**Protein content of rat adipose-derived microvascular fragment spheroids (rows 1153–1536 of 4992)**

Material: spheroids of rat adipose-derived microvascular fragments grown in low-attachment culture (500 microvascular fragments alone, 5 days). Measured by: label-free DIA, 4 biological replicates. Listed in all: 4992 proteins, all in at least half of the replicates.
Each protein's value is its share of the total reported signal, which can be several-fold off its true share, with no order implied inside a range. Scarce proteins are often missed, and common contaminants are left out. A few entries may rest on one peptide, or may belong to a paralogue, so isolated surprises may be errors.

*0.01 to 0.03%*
Gene	Name
A1m	Alpha-1-macroglobulin
AABR07044383.1	Ig-like domain-containing protein
AABR07060872.1	Ig-like domain-containing protein
AABR07071101.1	Glyceraldehyde 3-phosphate dehydrogenase NAD(P) binding domain-containing protein
Aco1	Cytoplasmic aconitate hydratase
Acot7	Cytosolic acyl coenzyme A thioester hydrolase
Acp1	Low molecular weight phosphotyrosine protein phosphatase
Adamts1	A disintegrin and metalloproteinase with thrombospondin motifs 1
Ahsa1	Activator of Hsp90 ATPase activity 1
Aifm1	Apoptosis-inducing factor 1, mitochondrial
Akap2	A-kinase anchor protein 2
Aldh4a1	Delta-1-pyrroline-5-carboxylate dehydrogenase, mitochondrial
Aldh7a1	Alpha-aminoadipic semialdehyde dehydrogenase
Ano6	Anoctamin
Apmap	Adipocyte plasma membrane-associated protein
Asns	Asparagine synthetase [glutamine-hydrolyzing]
Ass1	Argininosuccinate synthase
Atp6v1d	V-type proton ATPase subunit D
Atp6v1g1	V-type proton ATPase subunit G
Bub3	BUB3 mitotic checkpoint protein
C4b	Complement C4B (Chido blood group)
Cast	Calpastatin
Cbx3	Chromobox 3
Ccn1	CCN family member 1
Cd38	ADP-ribosyl cyclase/cyclic ADP-ribose hydrolase 1
Cdc37	Hsp90 co-chaperone Cdc37
Cdv3	Protein CDV3 homolog
Ceacam1	Cell adhesion molecule CEACAM1
Cept1	Choline/ethanolaminephosphotransferase 1
Chmp4b	Charged multivesicular body protein 4B
Chmp5	Charged multivesicular body protein 5
Ckb	Creatine kinase B-type
Clint1	Clathrin interactor 1
Cnn2	Calponin
Coa3	Cytochrome c oxidase assembly factor 3
Col4a3	Collagen type IV alpha 3 chain
Colec12	Collectin-12
Cpne3	Copine 3
Crp	C-reactive protein
Csde1	Cold shock domain-containing protein E1
Csnk2b	Casein kinase II subunit beta
Ctbp1	C-terminal-binding protein 1
Cxcl2	C-X-C motif chemokine 2
Cybc1	Cytochrome b-245 chaperone 1
Cyfip1	Cytoplasmic FMR1-interacting protein
Cyp1b1	Cytochrome P450 1B1
Dars1	Aspartate--tRNA ligase, cytoplasmic
Dctn1	Dynactin subunit 1
Dctn2	Dynactin subunit 2
Ddah2	Putative hydrolase DDAH2
Dhx15	RNA helicase
Dnaja1	DnaJ homolog subfamily A member 1
Dnajc5	DnaJ homolog subfamily C member 5
Dnm1	Dynamin-1
Dusp3	Dual specificity protein phosphatase
Dynlrb1	Dynein light chain roadblock-type 1
Egfr	Receptor protein-tyrosine kinase
Ehd4	EH-domain containing 4
Eif2s2	Eukaryotic translation initiation factor 2 subunit beta
Eif3m	Eukaryotic translation initiation factor 3 subunit M
Eif4ebp1	Eukaryotic translation initiation factor 4E-binding protein 1
Elavl1	ELAV-like protein 1
Emb	Embigin
Eml2	Echinoderm microtubule-associated protein-like 2
ENSRNOG00000067007	UBC core domain-containing protein
ENSRNOG00000069655	Glyceraldehyde 3-phosphate dehydrogenase NAD(P) binding domain-containing protein
Eprs1	Glutamyl-prolyl-tRNA synthetase
Erap1	Endoplasmic reticulum aminopeptidase 1
Ero1a	ERO1-like protein alpha
Etfdh	Electron transfer flavoprotein-ubiquinone oxidoreductase, mitochondrial
Ewsr1	EWS RNA-binding protein 1
F13a1	Coagulation factor XIII A chain
Faf2	FAS-associated factor 2
Fis1	Mitochondrial fission 1 protein
Fkbp10	peptidylprolyl isomerase
Flii	FLII, actin remodeling protein
Fndc3b	Fibronectin type III domain containing 3B
Frrs1	Ferric-chelate reductase 1
Fubp1	Far upstream element-binding protein 1
Fxr1	RNA-binding protein FXR1
Galns	N-acetylgalactosamine-6-sulfatase
Gbp7	Similar to guanylate binding protein family, member 6
Gfpt1	Glutamine--fructose-6-phosphate aminotransferase [isomerizing] 1
Glmp	Glycosylated lysosomal membrane protein
Gls	Glutaminase kidney isoform, mitochondrial
Gstt2	Glutathione S-transferase theta-2
Hadh	Hydroxyacyl-coenzyme A dehydrogenase, mitochondrial
Hint2	Histidine triad nucleotide binding protein 2
Hk3	Hexokinase-3
Hnrnph1	Heterogeneous nuclear ribonucleoprotein H
Iars2	isoleucine--tRNA ligase
Idh3g	Isocitrate dehydrogenase [NAD] subunit gamma 1, mitochondrial
Igfbp5	Insulin-like growth factor-binding protein 5
Ikbip	Inhibitor of nuclear factor kappa-B kinase-interacting protein
Il1r1	Interleukin-1 receptor type 1
Il33	Interleukin-33
Il6	Interleukin-6
Itga6	Integrin subunit alpha 6
Kdsr	3-dehydrosphinganine reductase
Lamc1	Laminin subunit gamma 1
Lamtor5	Ragulator complex protein LAMTOR5
Letm1	Mitochondrial proton/calcium exchanger protein
Lmna	Prelamin-A/C
LOC680512	60S ribosomal protein L38
LOC688542	Carboxylic ester hydrolase
Lrpprc	Leucine-rich PPR motif-containing protein, mitochondrial
Lta4h	Leukotriene A-4 hydrolase
Lum	Lumican
Lypla2	Acyl-protein thioesterase 2
Manba	Beta-mannosidase
Maoa	Amine oxidase [flavin-containing] A
Mapk15	Mitogen-activated protein kinase 15
Mapk3	Mitogen-activated protein kinase 3
Mars1	Methionine--tRNA ligase, cytoplasmic
Mat2b	Methionine adenosyltransferase 2 subunit beta
Mmut	Methylmalonyl-CoA mutase, mitochondrial
Mpc2	Mitochondrial pyruvate carrier 2
Mrc2	C-type mannose receptor 2
Mrpl12	Mitochondrial ribosomal protein L12
Mrpl18	Mitochondrial ribosomal protein L18
Mtap	S-methyl-5'-thioadenosine phosphorylase
Mthfd1l	formate--tetrahydrofolate ligase
Naa50	N(alpha)-acetyltransferase 50, NatE catalytic subunit
Naglu	N-acetyl-alpha-glucosaminidase
Napa	Alpha-soluble NSF attachment protein
Naxe	NAD(P)H-hydrate epimerase
Ncf2	Neutrophil cytosol factor 2
Ncln	BOS complex subunit NCLN
Ndufaf2	NADH:ubiquinone oxidoreductase complex assembly factor 2
Nhlrc2	NHL repeat containing 2
Nipsnap1	Nipsnap homolog 1
Nipsnap2	Glioblastoma amplified sequence
Npc1	NPC intracellular cholesterol transporter 1
Nploc4	Nuclear protein localization protein 4 homolog
Nras	GTPase NRas
Nsf	Vesicle-fusing ATPase
Nt5c	5', 3'-nucleotidase, cytosolic
Nudc	Nuclear migration protein nudC
Ola1	Obg-like ATPase 1
P2rx4	P2X purinoceptor 4
P56571	ES1 protein homolog, mitochondrial
Pabpc4	Polyadenylate-binding protein
Pafah1b3	Platelet-activating factor acetylhydrolase IB subunit alpha1
Parp1	Poly [ADP-ribose] polymerase 1
Parp3	Poly (ADP-ribose) polymerase family, member 3
Parva	Alpha-parvin
Pcca	Propionyl-CoA carboxylase alpha chain, mitochondrial
Pdcd5	Programmed cell death 5
Pdcd6ip	Programmed cell death 6-interacting protein
Pfas	phosphoribosylformylglycinamidine synthase
Pfdn1	Prefoldin subunit 1
Pfdn6	Prefoldin subunit 6
Pfkp	ATP-dependent 6-phosphofructokinase, platelet type
Pgm2	phosphoglucomutase (alpha-D-glucose-1,6-bisphosphate-dependent)
Phaf1	Phagosome assembly factor 1
Pla2g15	Lysosomal phospholipase A and acyltransferase
Ppm1a	Protein phosphatase 1A
Ppp3ca	Protein phosphatase 3 catalytic subunit alpha
Ppt1	Palmitoyl-protein thioesterase 1
Prcp	Prolylcarboxypeptidase
Prkar2b	cAMP-dependent protein kinase type II-beta regulatory subunit
Prrc1	Protein PRRC1
Psmb10	Proteasome subunit beta type-10
Psmb8	Proteasome subunit beta type-8
Ptgr1	Prostaglandin reductase 1
Qdpr	Dihydropteridine reductase
Rab18	Ras-related protein Rab-18
Rab21	Ras-related protein Rab-21
Rab35	Ras-related protein Rab-35
Rab8a	Ras-related protein Rab-8A
Rab8b	Ras-related protein Rab-8B
Rangap1	RAN GTPase activating protein 1
Rbpj	Recombination signal binding protein for immunoglobulin kappa J region
Rcc2	Regulator of chromosome condensation 2
Rdx	Radixin
Retsat	All-trans-retinol 13,14-reductase
Rexo2	Oligoribonuclease, mitochondrial
RGD1560617	Nucleosome assembly protein 1 like 6
Rraga	Ras-related GTP-binding protein A
RT1-A1	RT1 class Ia, locus A1
RT1-Da	Histocompatibility 2, class II antigen E alpha
Ruvbl1	RuvB-like 1
S100a5	Protein S100-A5
Sart3	Spliceosome associated factor 3, U4/U6 recycling protein
Sdha	Succinate dehydrogenase [ubiquinone] flavoprotein subunit, mitochondrial
Sec23ip	SEC23 interacting protein
Sec62	Translocation protein SEC62
Septin11	Septin-11
Serping1	Plasma protease C1 inhibitor
Sf1	Splicing factor 1
Slc15a4	Solute carrier family 15 member 4
Slc17a5	Sialin
Slc2a1	Solute carrier family 2, facilitated glucose transporter member 1
Smurf1	E3 ubiquitin-protein ligase
Snrpd1	Small nuclear ribonucleoprotein Sm D1
Snrpd3	Small nuclear ribonucleoprotein Sm D3
Snrpf	Sm protein F
Snx2	Sorting nexin-2
Snx5	Sorting nexin-5
Snx6	Sorting nexin
Sptan1	Spectrin alpha chain, non-erythrocytic 1
Stam	Signal transducing adaptor molecule
Stk25	Serine/threonine kinase 25
Stub1	E3 ubiquitin-protein ligase CHIP
Sugt1	Protein SGT1 homolog
Sulf1	Extracellular sulfatase Sulf-1
Swap70	Switching B-cell complex subunit SWAP70
Tars1	Threonine--tRNA ligase 1, cytoplasmic
Tcirg1	V-type proton ATPase subunit a
Tep1	Telomerase protein component 1
Tex264	Testis expressed 264
Tfam	Transcription factor A, mitochondrial
Thop1	Thimet oligopeptidase
Timm8a	Mitochondrial import inner membrane translocase subunit Tim8 A
Tm9sf2	Transmembrane 9 superfamily member 2
Tmed5	Transmembrane emp24 domain-containing protein 5
Tmem109	Voltage-gated monoatomic cation channel TMEM109
Tnc	Tenascin C
Tnks1bp1	Tankyrase 1 binding protein 1
Tor1aip1	Torsin-1A-interacting protein 1
Trappc3	Trafficking protein particle complex subunit 3
Tsn	Translin
Ttf2	Transcription termination factor 2
Tut7	RNA uridylyltransferase
Ube2k	E2 ubiquitin-conjugating enzyme
Ubxn1	UBX domain-containing protein 1
Ugt2b1/Ugt2b7	UDP-glucuronosyltransferase 2B1
Vamp3	Vesicle-associated membrane protein 3
Vkorc1	Vitamin K epoxide reductase complex subunit 1
Vnn1	Vanin 1
Vps4b	vesicle-fusing ATPase
Wdr5	WD repeat-containing protein 5

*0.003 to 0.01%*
Gene	Protein name
AABR07062753.1	Proteasome activator PA28 N-terminal domain-containing protein
Acads	Short-chain specific acyl-CoA dehydrogenase, mitochondrial
Acbd3	Golgi resident protein GCP60
Acot2	Acyl-coenzyme A thioesterase 2, mitochondrial
Acp6	Acid phosphatase 6, lysophosphatidic
Adpgk	ADP-dependent glucokinase
Aimp1	Aminoacyl tRNA synthetase complex-interacting multifunctional protein 1
Ak3	GTP:AMP phosphotransferase AK3, mitochondrial
Alad	Delta-aminolevulinic acid dehydratase
Aldh3a2	Aldehyde dehydrogenase family 3 member A2
Alyref	Aly/REF export factor
Ampd3	AMP deaminase 3
Ankfy1	Ankyrin repeat and FYVE domain containing 1
Ano10	Anoctamin
Anp32e	Acidic leucine-rich nuclear phosphoprotein 32 family member E
Ap1g1	AP-1 complex subunit gamma
Ap1m1	AP-1 complex subunit mu-1
Ap2a1	AP-2 complex subunit alpha
Apeh	Acylamino-acid-releasing enzyme
Apip	Methylthioribulose-1-phosphate dehydratase
Apool	MICOS complex subunit
Arf6	ADP-ribosylation factor 6
Arhgef7	Rho guanine nucleotide exchange factor 7
Asl	Argininosuccinate lyase
Atp2b1	Plasma membrane calcium-transporting ATPase 1
Atp6v0a1	V-type proton ATPase 116 kDa subunit a 1
Atp6v1f	V-type proton ATPase subunit F
Bag6	Large proline-rich protein BAG6
Bax	Apoptosis regulator BAX
Bgn	Biglycan
Bles03	UPF0696 protein C11orf68 homolog
Blvra	Biliverdin reductase A
Bola2	BolA family member 2, pseudogene 1
Bzw1	eIF5-mimic protein 2
Cacybp	Calcyclin-binding protein
Cbfb	Core-binding factor subunit beta
Ccdc47	PAT complex subunit CCDC47
Cdipt	CDP-diacylglycerol--inositol 3-phosphatidyltransferase
Cdk5rap3	CDK5 regulatory subunit-associated protein 3
Cfl2	Cofilin 2
Clec10a	C-type lectin domain family 10 member A
Clns1a	Methylosome subunit pICln
Col6a1	Collagen type VI alpha 1 chain
Comp	Cartilage oligomeric matrix protein
Cops3	COP9 signalosome complex subunit 3
Cp	Ceruloplasmin
Ctsf	Cathepsin F
Cul3	Cullin-3
Cyp7b1	25-hydroxycholesterol 7-alpha-hydroxylase
Dbt	Dihydrolipoamide acetyltransferase component of pyruvate dehydrogenase complex
Derl1	Derlin
Dlg1	Disks large homolog 1
Dnaja2	DnaJ homolog subfamily A member 2
Dnajc10	DnaJ homolog subfamily C member 10
Dync1li1	Cytoplasmic dynein 1 light intermediate chain 1
Eci2	Enoyl-CoA delta isomerase 2
Ecpas	Ecm29 proteasome adaptor and scaffold
Eif1-ps8	Predicted pseudogene 5471
Eif3k	Eukaryotic translation initiation factor 3 subunit K
Eloc	Elongin-C
Emc7	ER membrane protein complex subunit 7
ENSRNOG00000065195	AHNAK nucleoprotein
ENSRNOG00000069480	Ig-like domain-containing protein
Entpd2	Ectonucleoside triphosphate diphosphohydrolase 2
Epdr1	Mammalian ependymin-related protein 1
Erh	Enhancer of rudimentary homolog
Fam136a	Protein FAM136A
Fasn	Fatty acid synthase
Fbn1	Fibrillin 1
Fermt2	FERM domain containing kindlin 2
Fundc2	FUN14 domain containing 2
Fyco1	FYVE and coiled-coil domain autophagy adaptor 1
Gabarapl2	Gamma-aminobutyric acid receptor-associated protein-like 2
Gclc	Glutamate--cysteine ligase catalytic subunit
Glul	Glutamine synthetase
Gmps	GMP synthase [glutamine-hydrolyzing]
Gna13	Guanine nucleotide-binding protein subunit alpha-13
Gnai3	Guanine nucleotide-binding protein G(i) subunit alpha-3
Gosr2	Golgi SNAP receptor complex member 2
Gpd1	Glycerol-3-phosphate dehydrogenase [NAD(+)], cytoplasmic
Gpm6b	Neuronal membrane glycoprotein M6-b
Gspt2	G1 to S phase transition 2
Gstm4	Glutathione S-transferase Mu 4
H1-0	Histone H1.0
H6pd	Hexose-6-phosphate dehydrogenase (glucose 1-dehydrogenase)
Hgs	Hepatocyte growth factor-regulated tyrosine kinase substrate
Hibadh	3-hydroxyisobutyrate dehydrogenase, mitochondrial
Iars1	isoleucine--tRNA ligase
Itgb5	Integrin beta
Kif5b	Kinesin-1 heavy chain
Kpna3	Importin subunit alpha
Lamtor2	Late endosomal/lysosomal adaptor, MAPK and MTOR activator 2
Lims1	LIM and senescent cell antigen-like-containing domain protein
Lrpap1	Alpha-2-macroglobulin receptor-associated protein
Lsm2	U6 snRNA-associated Sm-like protein LSm2
Lsm8	U6 snRNA-associated Sm-like protein LSm8
Magoh	Protein mago nashi homolog
Mcam	Cell surface glycoprotein MUC18
Mcpt1	Mast cell protease 1
Mcu	Calcium uniporter protein
Mmp2	72 kDa type IV collagenase
Mt-atp8	ATP synthase F(0) complex subunit 8
Mycbp	Myc binding protein
Ndufab1	Acyl carrier protein
Ndufb10	NADH dehydrogenase [ubiquinone] 1 beta subcomplex subunit 10
Ndufb5	NADH dehydrogenase [ubiquinone] 1 beta subcomplex subunit 5, mitochondrial
Ndufs1	NADH-ubiquinone oxidoreductase 75 kDa subunit, mitochondrial
Niban1	Protein Niban 1
Nucks1	Nuclear ubiquitous casein and cyclin-dependent kinase substrate 1
P4ha2	procollagen-proline 4-dioxygenase
Pcyt1a	Choline-phosphate cytidylyltransferase A
Pdlim5	PDZ and LIM domain protein 5
Pea15	Astrocytic phosphoprotein PEA-15
Pitrm1	Pitrilysin metalloproteinase 1
Plscr3	Phospholipid scramblase 3
Ppp1r7	Protein phosphatase 1 regulatory subunit 7
Ppp2r2a	Serine/threonine-protein phosphatase 2A 55 kDa regulatory subunit B alpha isoform
Ptpn11	Tyrosine-protein phosphatase non-receptor type 11
Rab5a	Ras-related protein Rab-5A
Renbp	N-acylglucosamine 2-epimerase
Ruvbl2	RuvB-like helicase
Scamp1	Secretory carrier-associated membrane protein 1
Scamp2	Secretory carrier-associated membrane protein
Sdf2l1	Stromal cell-derived factor 2-like 1
Sec24c	SEC24 homolog C, COPII coat complex component
Serpinb9	Serpin family B member 9
Sf3b1	Splicing factor 3b, subunit 1
Sh3gl1	Endophilin-A2
Slc16a3	Monocarboxylate transporter 4
Slc44a2	Choline transporter-like protein 2
Sncg	Gamma-synuclein
Snrpd2	Small nuclear ribonucleoprotein Sm D2
Snx9	Sorting nexin 9
Spag9	Sperm associated antigen 9
Srsf5	Serine/arginine-rich splicing factor 5
Stx12	Syntaxin-12
Taf15	TATA-box binding protein associated factor 15
Tapbp	TAP binding protein
Tgm2	Protein-glutamine gamma-glutamyltransferase 2
Tmpo	Lamina-associated polypeptide 2, isoform beta
Tomm22	Mitochondrial import receptor subunit TOM22 homolog
Tpp2	Tripeptidyl-peptidase 2
Tspan6	Tetraspanin
Tubb2a	Tubulin beta-2A chain
Uba3	NEDD8-activating enzyme E1 catalytic subunit
Ubac2	UBA domain containing 2
Ubl5	Ubiquitin-like 5
Ufc1	Ubiquitin-fold modifier-conjugating enzyme 1
Ugt1a6	UDP-glucuronosyltransferase 1A6
Vps28	Vacuolar protein sorting-associated protein 28 homolog
Vps35l	VPS35 endosomal protein-sorting factor-like
Wbp2	WW domain-binding protein 2